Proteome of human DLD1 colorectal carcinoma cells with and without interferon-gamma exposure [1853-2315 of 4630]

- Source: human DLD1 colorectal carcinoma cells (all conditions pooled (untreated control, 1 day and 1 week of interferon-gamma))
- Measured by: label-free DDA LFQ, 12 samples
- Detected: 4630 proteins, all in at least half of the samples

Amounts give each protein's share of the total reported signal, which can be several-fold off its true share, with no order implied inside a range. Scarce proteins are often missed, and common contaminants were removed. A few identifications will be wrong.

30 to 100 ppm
Acetoacetyl-CoA synthetase (AACS); Alanine--tRNA ligase, mitochondrial (AARS2); L-aminoadipate-semialdehyde dehydrogenase-phosphopantetheinyl transferase (AASDHPPT); Abl interactor 1 (ABI1); Actin-binding LIM protein 1 (ABLIM1); BRISC complex subunit Abraxas 2 (ABRAXAS2); Acyl-coenzyme A thioesterase 1 (ACOT1/ACOT2); Acetyl-coenzyme A synthetase, cytoplasmic (ACSS2); Adhesion G protein-coupled receptor E5 (ADGRE5); Activity-dependent neuroprotector homeobox protein (ADNP); Arf-GAP domain and FG repeat-containing protein 1 (AGFG1); Acylglycerol kinase, mitochondrial (AGK); 1-acyl-sn-glycerol-3-phosphate acyltransferase epsilon (AGPAT5); Protein ELYS (AHCTF1); AH receptor-interacting protein (AIP); A-kinase anchor protein 8 (AKAP8); A-kinase anchor protein 8-like (AKAP8L); Aldo-keto reductase family 1 member C3 (AKR1C3/AKR1C1); Alpha-1,3/1,6-mannosyltransferase ALG2 (ALG2); Ankyrin repeat domain-containing protein 17 (ANKRD17); AP-1 complex subunit mu-1 (AP1M1); AP-2 complex subunit alpha-2 (AP2A2); AP-2 complex subunit sigma (AP2S1); Methylthioribulose-1-phosphate dehydratase (APIP); DCC-interacting protein 13-alpha (APPL1); Arf-GAP with Rho-GAP domain, ANK repeat and PH domain-containing protein 1 (ARAP1); Brefeldin A-inhibited guanine nucleotide-exchange protein 1 (ARFGEF1); Arfaptin-1 (ARFIP1).
Rho guanine nucleotide exchange factor 2 (ARHGEF2); ADP-ribosylation factor-like protein 3 (ARL3); Armadillo repeat-containing protein 10 (ARMC10); cAMP-regulated phosphoprotein 19 (ARPP19); ATPase family AAA domain-containing protein 3B (ATAD3B); Copper transport protein ATOX1 (ATOX1); Lipid droplet-regulating VLDL assembly factor AUP1 (AUP1); BRISC and BRCA1-A complex member 1 (BABAM1); BRISC and BRCA1-A complex member 2 (BABAM2); BAG family molecular chaperone regulator 3 (BAG3); Tyrosine-protein kinase BAZ1B (BAZ1B); Basal cell adhesion molecule (BCAM); Bcl-2-like protein 13 (BCL2L13); BH3-interacting domain death agonist (BID); Bleomycin hydrolase (BLMH); Ribosome biogenesis protein BMS1 homolog (BMS1); Golgi-resident adenosine 3',5'-bisphosphate 3'-phosphatase (BPNT2); Histone-arginine methyltransferase CARM1 (CARM1); Peripheral plasma membrane protein CASK (CASK); Coiled-coil and C2 domain-containing protein 1A (CC2D1A); Coiled-coil domain-containing protein 124 (CCDC124); Cyclin-T1 (CCNT1); CD44 antigen (CD44); CD59 glycoprotein (CD59); CD81 antigen (CD81); Cell division cycle protein 23 homolog (CDC23); Parafibromin (CDC73); CUB domain-containing protein 1 (CDCP1).
Cyclin-dependent kinase 9 (CDK9); Ceramide synthase 2 (CERS2); Cofilin-2 (CFL2); Chromosome alignment-maintaining phosphoprotein 1 (CHAMP1); Chromodomain-helicase-DNA-binding protein 2 (CHD2); Protein cholesin (CHLSN); Charged multivesicular body protein 2b (CHMP2B); Charged multivesicular body protein 4a (CHMP4A); Charged multivesicular body protein 7 (CHMP7); Probable cytosolic iron-sulfur protein assembly protein CIAO1 (CIAO1); Cytosolic iron-sulfur assembly component 2B (CIAO2B); Cold-inducible RNA-binding protein (CIRBP); Clathrin interactor 1 (CLINT1); CAP-Gly domain-containing linker protein 1 (CLIP1); Methylosome subunit pICln (CLNS1A); Putative lipid scramblase CLPTM1 (CLPTM1); CCHC-type zinc finger nucleic acid binding protein (CNBP); Conserved oligomeric Golgi complex subunit 2 (COG2); Conserved oligomeric Golgi complex subunit 3 (COG3); Conserved oligomeric Golgi complex subunit 5 (COG5); Conserved oligomeric Golgi complex subunit 6 (COG6); Conserved oligomeric Golgi complex subunit 7 (COG7); COP9 signalosome complex subunit 7a (COPS7A); Cytochrome c oxidase copper chaperone (COX17); Cytochrome c oxidase assembly protein COX20, mitochondrial (COX20); Cytochrome c oxidase subunit 6B1 (COX6B1); Cleavage and polyadenylation specificity factor subunit 1 (CPSF1); Tyrosine-protein kinase CSK (CSK).
Cleavage stimulation factor subunit 1 (CSTF1); Cleavage stimulation factor subunit 3 (CSTF3); C-terminal-binding protein 1 (CTBP1); Beta-catenin-like protein 1 (CTNNBL1); Cullin-4A (CUL4A); Cullin-5 (CUL5); CXXC motif containing zinc binding protein (CZIB); Small ribosomal subunit protein mS29 (DAP3); DDB1- and CUL4-associated factor 13 (DCAF13); mRNA-decapping enzyme 1A (DCP1A); m7GpppX diphosphatase (DCPS); DCN1-like protein 1 (DCUN1D1); ATP-dependent RNA helicase DDX39A (DDX39A); ATP-dependent RNA helicase DDX50 (DDX50); DENN domain-containing protein 4C (DENND4C); Delta(24)-sterol reductase (DHCR24); Dehydrogenase/reductase SDR family member 7B (DHRS7B); Dihydrolipoyl dehydrogenase, mitochondrial (DLD); Disks large homolog 1 (DLG1); DnaJ homolog subfamily C member 10 (DNAJC10); DNA (cytosine-5)-methyltransferase 1 (DNMT1); 5-hydroxymethyl-dUMP N-hydrolase (DNPH1); Deoxynucleotidyltransferase terminal-interacting protein 2 (DNTTIP2); Dedicator of cytokinesis protein 1 (DOCK1); Dolichol-phosphate mannosyltransferase subunit 1 (DPM1); Dipeptidyl peptidase 9 (DPP9); Desmocollin-2 (DSC2); E3 ubiquitin-protein ligase DTX3L (DTX3L).
Dual specificity protein phosphatase 12 (DUSP12); EH domain-containing protein 4 (EHD4); Peroxisomal bifunctional enzyme (EHHADH); eIF-2-alpha kinase GCN2 (EIF2AK4); Zinc phosphodiesterase ELAC protein 2 (ELAC2); Elongator complex protein 1 (ELP1); Elongator complex protein 3 (ELP3); ER membrane protein complex subunit 2 (EMC2); Endoplasmic reticulum membrane protein complex subunit 7 (EMC7); Enolase-phosphatase E1 (ENOPH1); Alpha-endosulfine (ENSA); Ephrin type-A receptor 2 (EPHA2); Endoplasmic reticulum aminopeptidase 2 (ERAP2); 3'-5' exoribonuclease 1 (ERI1); Persulfide dioxygenase ETHE1, mitochondrial (ETHE1); Envoplakin (EVPL); Exocyst complex component 2 (EXOC2); Exocyst complex component 4 (EXOC4); Exocyst complex component 7 (EXOC7); Exosome complex component RRP40 (EXOSC3); Exosome complex component RRP41 (EXOSC4); Exosome complex component RRP42 (EXOSC7); Exosome complex component RRP45 (EXOSC9); Oxaloacetate tautomerase FAHD2A, mitochondrial (FAHD2A/FAHD2B); Protein FAM136A (FAM136A); Protein FAM91A1 (FAM91A1); Protocadherin Fat 1 (FAT1); NADPH:adrenodoxin oxidoreductase, mitochondrial (FDXR).
Four and a half LIM domains protein 2 (FHL2); Forkhead box protein K1 (FOXK1); RNA-binding protein FXR2 (FXR2); Cyclin-G-associated kinase (GAK); Galactokinase (GALK1); H/ACA ribonucleoprotein complex subunit 1 (GAR1); Transcriptional repressor p66-alpha (GATAD2A); Grancalcin (GCA); GRIP and coiled-coil domain-containing protein 2 (GCC2); Gem-associated protein 4 (GEMIN4); ADP-ribosylation factor-binding protein GGA3 (GGA3); GRB10-interacting GYF protein 2 (GIGYF2); PDZ domain-containing protein GIPC1 (GIPC1); Glutaminase kidney isoform, mitochondrial (GLS); GDP-mannose 4,6 dehydratase (GMDS); Mannose-1-phosphate guanylyltransferase regulatory subunit alpha (GMPPA); GMP reductase 2 (GMPR2); Guanine nucleotide-binding protein G(I)/G(S)/G(O) subunit gamma-5 (GNG5); Golgin subfamily A member 4 (GOLGA4); Golgi phosphoprotein 3 (GOLPH3); Golgi SNAP receptor complex member 1 (GOSR1); General transcription factor IIF subunit 2 (GTF2F2); GTP-binding protein 1 (GTPBP1); Guanylate kinase (GUK1); Glycogenin-1 (GYG1); Histone H1.10 (H1-10); Histone H1.3 (H1-3); Very-long-chain (3R)-3-hydroxyacyl-CoA dehydratase 2 (HACD2).
Hydroxyacylglutathione hydrolase, mitochondrial (HAGH); Histone deacetylase 1 (HDAC1); Protein deacetylase HDAC6 (HDAC6); Heme-binding protein 1 (HEBP1); E3 ubiquitin-protein ligase HECTD1 (HECTD1); Protein HEXIM1 (HEXIM1); Protein HGH1 homolog (HGH1); Hydroxymethylglutaryl-CoA synthase, cytoplasmic (HMGCS1); High mobility group nucleosome-binding domain-containing protein 5 (HMGN5); Heterogeneous nuclear ribonucleoprotein L-like (HNRNPLL); Protein Hook homolog 1 (HOOK1); Hsp70-binding protein 1 (HSPBP1); 17S U2 SnRNP complex component HTATSF1 (HTATSF1); Isocitrate dehydrogenase [NAD] subunit gamma, mitochondrial (IDH3G); Interferon-induced 35 kDa protein (IFI35); Antiviral innate immune response effector IFIT1 (IFIT1); Immunoglobulin-binding protein 1 (IGBP1); Protein Red (IK); Protein IMPACT (IMPACT); Inosine-5'-monophosphate dehydrogenase 1 (IMPDH1); Protein IWS1 homolog (IWS1); ER lumen protein-retaining receptor 1 (KDELR1/KDELR2); Lysine-specific histone demethylase 1A (KDM1A); 3-ketodihydrosphingosine reductase (KDSR); KIF-binding protein (KIFBP); Importin subunit alpha-4 (KPNA3); Laminin subunit beta-1 (LAMB1); Ragulator complex protein LAMTOR1 (LAMTOR1).
Leucine--tRNA ligase, mitochondrial (LARS2); Inner nuclear membrane protein Man1 (LEMD3); Galectin-8 (LGALS8); DNA ligase 3 (LIG3); Protein LLP homolog (LLPH); LIM domain only protein 7 (LMO7); Lysophosphatidylcholine acyltransferase 1 (LPCAT1); Lysophospholipid acyltransferase 5 (LPCAT3); Leucine-rich repeat-containing protein 40 (LRRC40); Large subunit GTPase 1 homolog (LSG1); Protein LSM14 homolog A (LSM14A); Tyrosine-protein kinase Lyn (LYN); Protein LZIC (LZIC); Mitotic spindle assembly checkpoint protein MAD2A (MAD2L1); m-AAA protease-interacting protein 1, mitochondrial (MAIP1); Ensconsin (MAP7); Mitogen-activated protein kinase 14 (MAPK14); Mitochondrial antiviral-signaling protein (MAVS); Nucleotidyltransferase MB21D2 (MB21D2); Muscleblind-like protein 1 (MBNL1); Midasin (MDN1); Methyl-CpG-binding protein 2 (MECP2); Methyltransferase-like 26 (METTL26); N(6)-adenosine-methyltransferase catalytic subunit METTL3 (METTL3); Microfibrillar-associated protein 1 (MFAP1); Melanoma inhibitory activity protein 2 (MIA2); Transport and Golgi organization protein 1 homolog (MIA3); Misshapen-like kinase 1 (MINK1).
Multiple inositol polyphosphate phosphatase 1 (MINPP1); MOB kinase activator 1A (MOB1A); Protein MON2 homolog (MON2); Helicase MOV-10 (MOV10); U3 small nucleolar ribonucleoprotein protein MPP10 (MPHOSPH10); Large ribosomal subunit protein bL19m (MRPL19); Large ribosomal subunit protein mL37 (MRPL37); Large ribosomal subunit protein uL4m (MRPL4); Large ribosomal subunit protein mL46 (MRPL46); Small ribosomal subunit protein mS40 (MRPS18B); Small ribosomal subunit protein uS2m (MRPS2); Small ribosomal subunit protein mS34 (MRPS34); Small ribosomal subunit protein mS35 (MRPS35); Small ribosomal subunit protein uS7m (MRPS7); Small ribosomal subunit protein uS9m (MRPS9); DNA mismatch repair protein Msh2 (MSH2); RNA-binding protein Musashi homolog 2 (MSI2); Metaxin-2 (MTX2); Myeloid-associated differentiation marker (MYADM); c-Myc-binding protein (MYCBP); Condensin complex subunit 3 (NCAPG); Condensin complex subunit 2 (NCAPH); Cytochrome c oxidase subunit NDUFA4 (NDUFA4); NADH dehydrogenase [ubiquinone] 1 alpha subcomplex assembly factor 2 (NDUFAF2); NADH dehydrogenase [ubiquinone] 1 beta subcomplex subunit 10 (NDUFB10); NADH dehydrogenase [ubiquinone] flavoprotein 1, mitochondrial (NDUFV1); Negative elongation factor A (NELFA); Nuclear factor NF-kappa-B p100 subunit (NFKB2).
Cysteine desulfurase (NFS1); Neuroguidin (NGDN); H/ACA ribonucleoprotein complex subunit 2 (NHP2); N-myc-interactor (NMI); Nucleolar complex protein 4 homolog (NOC4L); Nucleolar protein 10 (NOL10); Nucleolar protein 11 (NOL11); Nucleolar protein 3 (NOL3); H/ACA ribonucleoprotein complex subunit 3 (NOP10); NPC intracellular cholesterol transporter 2 (NPC2); Nuclear protein localization protein 4 homolog (NPLOC4); 5'-nucleotidase domain-containing protein 1 (NT5DC1); 5'-nucleotidase (NT5E); N-terminal Xaa-Pro-Lys N-methyltransferase 1 (NTMT1); Cytosolic Fe-S cluster assembly factor NUBP2 (NUBP2); Nucleobindin-1 (NUCB1); Nuclear pore complex protein Nup160 (NUP160); Nucleoporin NUP188 (NUP188); Nuclear pore membrane glycoprotein 210 (NUP210); Nucleoporin NUP35 (NUP35); Nucleoporin Nup37 (NUP37); Nuclear pore complex protein Nup85 (NUP85); Nuclear RNA export factor 1 (NXF1); Oxysterol-binding protein-related protein 8 (OSBPL8); RNA polymerase II-associated factor 1 homolog (PAF1); Poly(A) polymerase alpha (PAPOLA); Protein mono-ADP-ribosyltransferase PARP9 (PARP9); Lymphokine-activated killer T-cell-originated protein kinase (PBK).
Propionyl-CoA carboxylase beta chain, mitochondrial (PCCB); PCI domain-containing protein 2 (PCID2); Choline-phosphate cytidylyltransferase A (PCYT1A); Programmed cell death protein 10 (PDCD10); Programmed cell death protein 4 (PDCD4); 2',5'-phosphodiesterase 12 (PDE12); Pyruvate dehydrogenase protein X component, mitochondrial (PDHX); [Pyruvate dehydrogenase (acetyl-transferring)] kinase isozyme 3, mitochondrial (PDK3); Peflin (PEF1); Protein pelota homolog (PELO); Proline-, glutamic acid- and leucine-rich protein 1 (PELP1); Peroxisomal membrane protein PEX14 (PEX14); PHD finger-like domain-containing protein 5A (PHF5A); PHD finger protein 6 (PHF6); Pirin (PIR); PITH domain-containing protein 1 (PITHD1); Presequence protease, mitochondrial (PITRM1); Serine/threonine-protein kinase N2 (PKN2); Procollagen-lysine,2-oxoglutarate 5-dioxygenase 2 (PLOD2); Plexin-B2 (PLXNB2); Protein O-glucosyltransferase 3 (POGLUT3); DNA polymerase delta subunit 2 (POLD2); Polymerase delta-interacting protein 2 (POLDIP2); Polymerase delta-interacting protein 3 (POLDIP3); DNA-directed RNA polymerase I subunit RPA1 (POLR1A); DNA-directed RNA polymerase I subunit RPA34 (POLR1G); DNA-directed RNA polymerases I, II, and III subunit RPABC1 (POLR2E); DNA-directed RNA polymerases I, II, and III subunit RPABC3 (POLR2H).
Suppressor of SWI4 1 homolog (PPAN); Phosphopantothenate--cysteine ligase (PPCS); Peptidyl-prolyl cis-trans isomerase-like 4 (PPIL4); Periplakin (PPL); Protein phosphatase 1A (PPM1A); Serine/threonine-protein phosphatase 4 catalytic subunit (PPP4C); Serine/threonine-protein phosphatase 4 regulatory subunit 2 (PPP4R2); Serine/threonine-protein phosphatase 5 (PPP5C); Palmitoyl-protein thioesterase 1 (PPT1); Polyglutamine-binding protein 1 (PQBP1); Guanine nucleotide-exchange factor SEC12 (PREB); Protein kinase C iota type (PRKCI); Serine/threonine-protein kinase D2 (PRKD2); U4/U6 small nuclear ribonucleoprotein Prp3 (PRPF3); Proteasome subunit beta type-9 (PSMB9); Proteasome assembly chaperone 1 (PSMG1); Prostaglandin E synthase 2 (PTGES2); Focal adhesion kinase 1 (PTK2); Parathymosin (PTMS); Pumilio homolog 3 (PUM3); Transcriptional activator protein Pur-alpha (PURA); Pyrroline-5-carboxylate reductase 3 (PYCR3); Queuine tRNA-ribosyltransferase catalytic subunit 1 (QTRT1); Queuine tRNA-ribosyltransferase accessory subunit 2 (QTRT2); Rab11 family-interacting protein 1 (RAB11FIP1); Ras-related protein Rab-12 (RAB12); Ras-related protein Rab-23 (RAB23); Ras-related protein Rab-5A (RAB5A).
Ras-related protein Rab-5B (RAB5B); Double-strand-break repair protein rad21 homolog (RAD21); Ras-related protein Ral-A (RALA); Rap1 GTPase-GDP dissociation stimulator 1 (RAP1GDS1); Ribonucleoprotein PTB-binding 1 (RAVER1); RanBP-type and C3HC4-type zinc finger-containing protein 1 (RBCK1); RNA-binding protein 10 (RBM10); Splicing factor 45 (RBM17); Reticulocalbin-2 (RCN2); Radixin (RDX); RAB11-binding protein RELCH (RELCH); Oligoribonuclease, mitochondrial (REXO2); Replication factor C subunit 1 (RFC1); Replication factor C subunit 3 (RFC3); Rho-related GTP-binding protein RhoG (RHOG); Rhophilin-2 (RHPN2); Regulation of nuclear pre-mRNA domain-containing protein 1A (RPRD1A); Regulation of nuclear pre-mRNA domain-containing protein 1B (RPRD1B); Ras-related protein R-Ras2 (RRAS2); Ribonucleoside-diphosphate reductase subunit M2 (RRM2); Ras suppressor protein 1 (RSU1); RNA 3'-terminal phosphate cyclase (RTCA); Reticulon-1 (RTN1); RUN and FYVE domain-containing protein 1 (RUFY1); Protein S100-A13 (S100A13); Scaffold attachment factor B2 (SAFB2); Sorting and assembly machinery component 50 homolog (SAMM50); Small COPII coat GTPase SAR1B (SAR1B).
SR-related and CTD-associated factor 4 (SCAF4); Secretory carrier-associated membrane protein 1 (SCAMP1); Secretory carrier-associated membrane protein 2 (SCAMP2); Lysosome membrane protein 2 (SCARB2); Protein SCO1 homolog, mitochondrial (SCO1); SCY1-like protein 2 (SCYL2); Signal peptidase complex catalytic subunit SEC11A (SEC11A); Protein transport protein Sec24B (SEC24B); Protein transport protein Sec24D (SEC24D); Protein transport protein Sec61 subunit gamma (SEC61G); Translocation protein SEC62 (SEC62); Nucleoporin SEH1 (SEH1L); Septin-10 (SEPTIN10); Serpin B9 (SERPINB9); Splicing factor 3B subunit 5 (SF3B5); Splicing factor 3B subunit 6 (SF3B6); Adapter SH3BGRL (SH3BGRL); Sigma non-opioid intracellular receptor 1 (SIGMAR1); Superkiller complex protein 8 (SKIC8); Monocarboxylate transporter 4 (SLC16A3); Large neutral amino acids transporter small subunit 1 (SLC7A5); SAFB-like transcription modulator (SLTM); Small acidic protein (SMAP); SWI/SNF complex subunit SMARCC2 (SMARCC2); SWI/SNF-related matrix-associated actin-dependent regulator of chromatin subfamily E member 1 (SMARCE1); Beta-1-syntrophin (SNTB1); Sorting nexin-9 (SNX9); Signal peptidase complex subunit 1 (SPCS1).
Kunitz-type protease inhibitor 2 (SPINT2); Serine/arginine-rich splicing factor 10 (SRSF10); Signal transducing adapter molecule 1 (STAM); STAM-binding protein (STAMBP); Serine/threonine-protein kinase 26 (STK26); Striatin-3 (STRN3); Syntaxin-12 (STX12); Syntaxin-4 (STX4); ATP-dependent RNA helicase SUPV3L1, mitochondrial (SUPV3L1); Surfeit locus protein 6 (SURF6); Synaptophysin-like protein 1 (SYPL1); Transforming acidic coiled-coil-containing protein 1 (TACC1); Threonine--tRNA ligase, mitochondrial (TARS2); Deoxyribonuclease TATDN1 (TATDN1); TBC1 domain family member 9B (TBC1D9B); Testis-expressed protein 264 (TEX264); Tuftelin-interacting protein 11 (TFIP11); Threonine synthase-like 1 (THNSL1); THO complex subunit 2 (THOC2); Fructose-2,6-bisphosphatase TIGAR (TIGAR); Mitochondrial import inner membrane translocase subunit TIM50 (TIMM50); Tight junction protein 1 (TJP1); Translation machinery-associated protein 7 (TMA7); Calcium load-activated calcium channel (TMCO1); Transmembrane emp24 domain-containing protein 7 (TMED7); Transmembrane protein 214 (TMEM214); Thiol S-methyltransferase TMT1A (TMT1A); Protein O-mannosyl-transferase TMTC3 (TMTC3).
Thioredoxin-related transmembrane protein 2 (TMX2); Tensin-4 (TNS4); Mitochondrial import receptor subunit TOM20 homolog (TOMM20); Mitochondrial import receptor subunit TOM5 homolog (TOMM5); Thiopurine S-methyltransferase (TPMT); Cdc42-interacting protein 4 (TRIP10); E3 ubiquitin-protein ligase TRIP12 (TRIP12); Thyroid receptor-interacting protein 6 (TRIP6); Telomerase RNA component interacting RNase (TRIR); tRNA (adenine(58)-N(1))-methyltransferase catalytic subunit TRMT61A (TRMT61A); Thiosulfate:glutathione sulfurtransferase (TSTD1); Titin (TTN); Gamma-tubulin complex component 2 (TUBGCP2); Ubiquitin-conjugating enzyme E2 G2 (UBE2G2); Ubiquitin-conjugating enzyme E2 variant 1 (UBE2V1); Ubiquitin conjugation factor E4 A (UBE4A); E3 ubiquitin-protein ligase UBR5 (UBR5); UBX domain-containing protein 1 (UBXN1); UBX domain-containing protein 4 (UBXN4); UBX domain-containing protein 7 (UBXN7); Regulator of nonsense transcripts 2 (UPF2); U3 small nucleolar RNA-associated protein 15 homolog (UTP15); U3 small nucleolar RNA-associated protein 18 homolog (UTP18); U3 small nucleolar RNA-associated protein 6 homolog (UTP6); Vesicle-associated membrane protein 8 (VAMP8); Vacuole membrane protein 1 (VMP1); von Willebrand factor A domain-containing protein 8 (VWA8); WASH complex subunit 2A (WASHC2A).
WD repeat-containing protein 11 (WDR11); WD repeat-containing protein 46 (WDR46); WD repeat-containing protein 74 (WDR74); WD repeat-containing protein 82 (WDR82); Serine/threonine-protein kinase WNK1 (WNK1); Pre-mRNA-splicing regulator WTAP (WTAP); Pre-mRNA-splicing factor SYF1 (XAB2); DNA repair protein complementing XP-C cells (XPC); YLP motif-containing protein 1 (YLPM1); Zinc finger CCCH domain-containing protein 14 (ZC3H14); DBIRD complex subunit ZNF326 (ZNF326); E3 ubiquitin-protein ligase ZNF598 (ZNF598); Cytoplasmic 60S subunit biogenesis factor ZNF622 (ZNF622); Zinc finger protein ZPR1 (ZPR1); Centromere/kinetochore protein zw10 homolog (ZW10).